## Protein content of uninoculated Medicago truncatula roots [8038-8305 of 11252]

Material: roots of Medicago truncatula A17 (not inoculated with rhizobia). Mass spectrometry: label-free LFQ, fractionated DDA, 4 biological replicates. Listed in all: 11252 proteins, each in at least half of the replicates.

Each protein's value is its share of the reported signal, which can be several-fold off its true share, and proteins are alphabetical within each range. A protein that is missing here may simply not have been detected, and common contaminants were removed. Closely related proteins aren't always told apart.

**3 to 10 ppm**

| Id | Protein name |
| --- | --- |
| 11406512 | Disease resistance protein (CC-NBS-LRR class) family protein |
| 11406792 | 30S ribosomal protein S13 |
| 11407196 | MLO-like protein |
| 11407204 | Pre-rRNA-processing protein TSR2, motif protein |
| 11407282 | ATP-dependent zinc metalloprotease FTSH protein |
| 11408286 | Putative transcription factor interactor and regulator LIM family |
| 11408462 | Putative tRNA (Guanosine(18)-2-O)-methyltransferase |
| 11409184 | Abscisic acid receptor |
| 11409919 | Glycoside hydrolase family 3 protein |
| 11410313 | Eukaryotic aspartyl protease family protein |
| 11410675 | Protein transport protein sec16 |
| 11411551 | Putative PMR5 domain, PC-Esterase |
| 11411940 | Peroxidase |
| 11412615 | Alpha-amylase |
| 11412968 | CSL zinc finger protein, putative |
| 11414460 | Phosphatidylinositol 3-and 4-kinase |
| 11414676 | Autophagy protein beclin 1 |
| 11415061 | Disease resistance protein (TIR-NBS-LRR class) |
| 11415575 | Elongator complex protein |
| 11415731 | WRKY transcription factor |
| 11416692 | Putative mitochondrial carrier protein |
| 11417873 | Putative pyridoxal 5-phosphate synthase (Glutamine hydrolyzing) |
| 11418122 | Putative photosystem II |
| 11418359 | Glutathione S-transferase, C-terminal |
| 11418571 | Putative transcription factor C3H family |
| 11419402 | Transcription initiation factor IIA subunit 2 |
| 11420479 | Methyltransferase-like protein |
| 11420805 | FZO-like protein |
| 11420884 | Putative transcription factor WD40-like family |
| 11421344 | Putative thioredoxin-like protein |
| 11422123 | Cysteine-rich RLK (Receptor-like kinase) protein |
| 11422260 | Poly(A) polymerase-like protein |
| 11423120 | Single-stranded DNA-binding protein |
| 11423352 | Nucleotide/sugar transporter family protein |
| 11423648 | Abscisic acid receptor PYL9-like protein |
| 11423979 | Putative transcription factor Hap3/NF-YB family |
| 11424008 | PsbP domain protein |
| 11424821 | Cellulose synthase-like protein |
| 11425064 | Mitochondrial Rho GTPase |
| 11425772 | Alpha/beta fold hydrolase |
| 11427211 | Zinc finger, C3HC4 type (RING finger) protein |
| 11427407 | Putative glycine cleavage system H-protein/Simiate |
| 11428016 | Putative transcription factor WD40-like family |
| 11428221 | Cytochrome P450 family protein |
| 11429067 | O-glycosyl hydrolase family 17 protein |
| 11429551 | Cytochrome P450 family monooxygenase |
| 11430689 | Peptide chain release factor 1 |
| 11430875 | NADH dehydrogenase [ubiquinone] 1 alpha subcomplex subunit 12 |
| 11431306 | Putative amino acid transporter, transmembrane domain-containing protein |
| 11432047 | Nicotiana tabacum ORF protein |
| 11432384 | 30S ribosomal protein S17 |
| 11432685 | Executer 1 |
| 11433081 | Protein MAK16 homolog |
| 11434386 | Glutamyl-tRNA reductase-binding protein |
| 11434467 | Meprin and TRAF (MATH)-like domain protein |
| 11435261 | Xyloglucan endotransglucosylase/hydrolase |
| 11435886 | Uncharacterized protein |
| 11435943 | ELMO/CED-12 family protein |
| 11436380 | Nitrogen fixation protein NifU |
| 11437334 | Pectinesterase |
| 11438450 | Polyribonucleotide nucleotidyltransferase |
| 11440532 | Cytochrome P450 family 71 protein |
| 11440653 | Transmembrane protein, putative |
| 11441777 | DUF761 domain protein |
| 11442499 | Nuclear speckle splicing regulatory protein, putative |
| 11443137 | Putative transferase |
| 11444462 | DnaJ heat shock amino-terminal domain protein |
| 11445016 | ABC transporter family protein (ATP-binding component) |
| 11445082 | General substrate transporter |
| 11446411 | Putative thimet oligopeptidase |
| 11446471 | Transmembrane protein, putative |
| 25479564 | Cellulose synthase-like protein |
| 25479573 | Putative sugar phosphate transporter domain-containing protein |
| 25479774 | Cytosolic class I small heat shock protein |
| 25479942 | Peptidyl serine alpha-galactosyltransferase |
| 25480532 | Plant/T23J7-180 protein, putative |
| 25480860 | Cornichon family protein |
| 25481544 | Transcription initiation factor TFIID subunit |
| 25481914 | Enhancer of polycomb-like transcription factor protein |
| 25482191 | ATRAD3-like protein |
| 25482419 | Exostosin family protein |
| 25482515 | Putative transcription factor WD40-like family |
| 25482617 | Hydroxyproline-rich glycoprotein family protein |
| 25482659 | Embryo defective 1273 protein, putative |
| 25483015 | Bet1-like SNARE protein 1-1 |
| 25483041 | Beta-1,2-N-acetylglucosaminyltransferase II |
| 25483108 | Putative transcription factor Hap3/NF-YB family |
| 25483498 | Uncharacterized protein |
| 25483609 | Putative Zein-binding domain-containing protein |
| 25483697 | Cytokinin riboside 5-monophosphate phosphoribohydrolase |
| 25483828 | Iron-sulfur cluster assembly protein IscA |
| 25483892 | Putative Brix domain-containing protein |
| 25483971 | Acylphosphatase |
| 25484199 | Putative exostosin |
| 25484664 | Kinesin motor domain protein |
| 25485266 | Cysteine-rich receptor-kinase-like protein |
| 25485313 | F-box SKIP22-like protein |
| 25485477 | LRR receptor-like kinase |
| 25486170 | Autophagy-related protein |
| 25486680 | F-box/RNI/FBD-like domain protein |
| 25486886 | LRR and NB-ARC domain disease resistance protein |
| 25487040 | Glutathione S-transferase, amino-terminal domain protein |
| 25487355 | Uncharacterized protein |
| 25487731 | Putative small GTPase superfamily, P-loop containing nucleoside triphosphate hydrolase |
| 25488312 | Fip1 [V]-like protein |
| 25488365 | Cyclic nucleotide-gated ion channel-like protein |
| 25489089 | Cytochrome P450 family 71 protein |
| 25489558 | Myosin heavy chain kinase B-like protein |
| 25489593 | BZIP transcription factor |
| 25491022 | Tyrosine--tRNA ligase |
| 25491032 | Non-specific serine/threonine protein kinase |
| 25491136 | Putative pentapeptide |
| 25491174 | CGI-like protein |
| 25491228 | Galactose oxidase/kelch repeat protein |
| 25491492 | Putative S-phase kinase-associated protein |
| 25491881 | Putative DNA-directed RNA polymerase III subunit RPC4 |
| 25492875 | Proteasome maturation factor UMP1 family protein |
| 25493052 | Rho-like GTP-binding protein |
| 25493345 | Alpha amino-terminal protein methyltransferase |
| 25493384 | Phosphate carrier protein |
| 25493485 | Putative transcription factor WRKY family |
| 25493911 | Isoaspartyl peptidase/L-asparaginase |
| 25494113 | Importin subunit alpha |
| 25494233 | DUF4408 domain protein |
| 25494598 | Cinnamyl alcohol dehydrogenase-like protein |
| 25495556 | Transmembrane protein, putative |
| 25496190 | Glycosyltransferase |
| 25496562 | DEAD-box ATP-dependent RNA helicase |
| 25497372 | Myb/SANT-like DNA-binding domain protein |
| 25497983 | Transmembrane protein, putative |
| 25498988 | DUF1639 family protein |
| 25499031 | LRR receptor-like kinase family protein |
| 25499032 | Sugar porter (SP) family MFS transporter |
| 25499068 | Putative BSD domain-containing protein |
| 25499512 | Mal D 1-associated protein |
| 25499762 | Ankyrin repeat protein |
| 25500396 | Dentin sialophosphoprotein-like protein |
| 25500744 | Formin-like protein |
| 25502023 | Pathogenesis-related thaumatin family protein |
| 25502024 | Methyl-CpG-binding domain protein |
| 25502059 | PPR containing plant-like protein |
| 25502286 | Plant/T8M16-80 protein |
| 25502451 | Damaged DNA-binding protein |
| 25502561 | Putative myosin ATPase |
| 25502771 | Cytochrome P450 family protein |
| A0A072TGS7 | Putative Phox domain, sorting nexin |
| A0A072TK41 | Calycin |
| A0A072TKM2 | Glycosyltransferase |
| A0A072TLN0 | Putative sugar phosphate transporter domain-containing protein |
| A0A072TP83 | 1-acylglycerophosphocholine O-acyltransferase-like protein |
| A0A072TW07 | Nucleotide-diphospho-sugar transferase domain protein |
| A0A072TYC3 | Nodule-specific Glycine Rich Peptide |
| A0A072TYL7 | Mediator of RNA polymerase II transcription subunit 21 |
| A0A072U027 | p-loop nucleoside triphosphate hydrolase superfamily protein |
| A0A072U2Q8 | Putative tetratricopeptide-like helical domain-containing protein |
| A0A072U387 | Putative Zinc finger, RanBP2-type, splicing factor, SPF45 |
| A0A072U3G6 | START-2 domain protein |
| A0A072U5U6 | F-box/LRR protein, putative |
| A0A072U7I5 | NSP-interacting kinase-like protein |
| A0A072UCI8 | Spc97/Spc98 family of spindle pole body (SBP) component |
| A0A072UCT9 | Ubiquitin ligase cop1, putative |
| A0A072UF04 | K-like selenoprotein |
| A0A072UFR7 | Methionine aminopeptidase |
| A0A072UGK4 | Snf1-related kinase interactor 1, putative |
| A0A072UGL5 | Aquaporin PIP1.1 |
| A0A072UH35 | Uncharacterized protein |
| A0A072UIR0 | Proton-dependent oligopeptide transport family protein |
| A0A072UNI6 | SNI1-like protein |
| A0A072US03 | Small nuclear RNA activating complex (SNAPc), subunit SNAP43 |
| A0A072USF8 | Dynamin-2B-like protein |
| A0A072USY2 | GDP-fucose O-fucosyltransferase-like protein |
| A0A072UTU7 | O-acyltransferase |
| A0A072UXP1 | Fructose-6-phosphate-2-kinase/fructose-2, 6-bisphosphatase |
| A0A072UYA9 | DNA replication complex GINS protein |
| A0A072UYW5 | Nucleic acid-binding, OB-fold-like protein |
| A0A072UZ98 | Phosphatidate cytidylyltransferase family protein |
| A0A072UZB8 | Expansin |
| A0A072V087 | Zinc metalloproteinase-like protein, putative |
| A0A072V401 | Putative tetratricopeptide-like helical domain, histone transcription regulator 3/CABIN1 |
| A0A072V939 | Uncharacterized protein |
| A0A072V960 | Molybdenum cofactor biosynthesis protein A |
| A0A072V9J0 | RNA polymerase II transcription factor B subunit 2 |
| A0A072VAF7 | 7,8-dihydroneopterin aldolase |
| A0A072VDF9 | Transcription factor bHLH122-like protein |
| A0A072VGS1 | Putative CRAL-TRIO lipid binding domain, CRAL/TRIO domain-containing protein |
| A0A072VLC7 | Tim17/Tim22/Tim23/Pmp24 family protein |
| A0A072VLN3 | Formiminotransferase-cyclodeaminase-like protein |
| A0A072VP09 | Mediator of RNA polymerase II transcription subunit 31 |
| A0A072VPG5 | Transmembrane protein |
| A0A072VW14 | IQ calmodulin-binding motif protein |
| A2Q3K9 | Guanylate kinase-like protein |
| A2Q448 | Beta-galactosidase |
| A2Q5X5 | DNA-directed RNA polymerase I subunit rpa43 |
| B7FI24 | Circadian clock coupling factor ZGT |
| B7FND9 | Fatty acid 2-hydroxylase-like protein |
| G7I4T2 | Peroxisomal membrane 22 kDa (Mpv17/PMP22) family protein |
| G7IBS5 | Putative transcription factor SBP family |
| G7IJA1 | 2-oxoglutarate (2OG) and Fe(II)-dependent oxygenase superfamily protein |
| G7IK52 | Receptor-like serine/threonine-protein kinase |
| G7IMK4 | Protein arginine methyltransferase NDUFAF7 |
| G7IRI8 | Acid phosphatase/vanadium-dependent haloperoxidase |
| G7IVL8 | Ceramide kinase-like protein |
| G7IW20 | LRR and NB-ARC domain disease resistance protein |
| G7J2Z9 | Nucleotide/sugar transporter family protein |
| G7J3N7 | MAP kinase kinase kinase-like protein |
| G7J8K4 | Uncharacterized protein |
| G7JA89 | ABC transporter-like protein |
| G7JC98 | Potassium channel KAT3 protein |
| G7JHC1 | Allergenic isoflavone reductase-like protein Bet protein |
| G7JHR9 | DWNN domain, A CCHC-type zinc finger protein |
| G7JJ54 | Acyl-CoA-binding domain protein |
| G7JK61 | Nudix hydrolase-like protein |
| G7JL67 | Class I glutamine amidotransferase superfamily protein |
| G7JRE7 | Chaperone dnaJ-like protein |
| G7JSQ8 | E3 ubiquitin-protein ligase synoviolin-like protein |
| G7JU64 | RNA recognition motif |
| G7JYF5 | GATA transcription factor |
| G7JYM7 | Casein kinase II subunit beta |
| G7JZB3 | Putative transcription factor bHLH family |
| G7K3Y4 | Eukaryotic aspartyl protease family protein |
| G7K9A4 | Mg-protoporphyrin IX chelatase |
| G7KE07 | DEAD-box ATP-dependent RNA helicase |
| G7KET8 | Expansin |
| G7KRJ6 | Carboxypeptidase |
| G7KRZ1 | Putative transcription factor bHLH family |
| G7KSM3 | Glycerol-3-phosphate dehydrogenase |
| G7KSX8 | Carboxy-terminal domain phosphatase-like protein, putative |
| G7KUM8 | Polygalacturonase/glycoside hydrolase family protein |
| G7KXG1 | Cytochrome oxidase complex assembly protein |
| G7L3Y0 | Four ACT domain ACT domain protein which protein |
| G7L4V2 | Nitrate transporter 1 |
| G7L7Y4 | DNA-directed RNA polymerase III protein |
| G7L9D8 | Heterogeneous nuclear ribonucleoprotein |
| G7LDP5 | Suppressor-of-white-APricot splicing regulator |
| I3SLJ0 | Ribosomal protein L18ae family protein |
| I3SPV4 | Uncharacterized protein |
| I3SW40 | F-box/LRR plant protein |
| MTR_0042s0230 | Benzyl alcohol O-benzoyltransferase |
| MTR_0067s0070 | NB-ARC domain disease resistance protein |
| MTR_1g037680 | Thioredoxin-like protein |
| MTR_1g054540 | Uncharacterized protein |
| MTR_1g080760 | PRA1 family protein |
| MTR_1g084180 | Phospholipase/carboxylesterase family protein |
| MTR_1g086600 | Long-chain fatty acyl CoA ligase |
| MTR_1g105650 | Cysteine-rich receptor-kinase-like protein |
| MTR_2g009890 | MADS-box transcription factor |
| MTR_2g037140 | Disease resistance protein (TIR-NBS-LRR class), putative |
| MTR_3g031770 | O-glycosyl hydrolase family 17 protein |
| MTR_3g046320 | 60S ribosomal protein L18a |
| MTR_3g078030 | Uncharacterized protein |
| MTR_3g088535 | Preprotein translocase SecA family protein, putative |
| MTR_4g031150 | Ethylene receptor |
| MTR_4g075060 | Enhancer OF AG-4-like protein, putative |
| MTR_5g004770 | O-acyltransferase (WSD1-like) family protein |
| MTR_5g010620 | Transcription initiation factor IIE subunit beta |
| MTR_5g018070 | NBS-LRR disease resistance protein |
| MTR_5g065160 | DnaJ-class molecular chaperone |
| MTR_5g076010 | PPR containing plant protein |
| MTR_6g015830 | Malonyl-CoA:isoflavone 7-O-glucoside malonyltransferase |
| MTR_6g021915 | Glycerol-3-phosphate dehydrogenase |
| MTR_6g061710 | Putative PMR5 domain, PC-Esterase, trichome birefringence-like family |
| MTR_8g043980 | Serrate RNA effector molecule-like protein |
| MTR_8g089310 | LSD1-type zinc finger protein |
| MTR_8g464900 | Actin-related protein ARP4 |
| NOOT1 | BTB/POZ domain and ankyrin repeat-containing protein NOOT1 |
| Q2HU50 | Plant cadmium resistance protein |
| rps15 | 30S ribosomal protein S15 |
| ycf2 | Protein Ycf2 |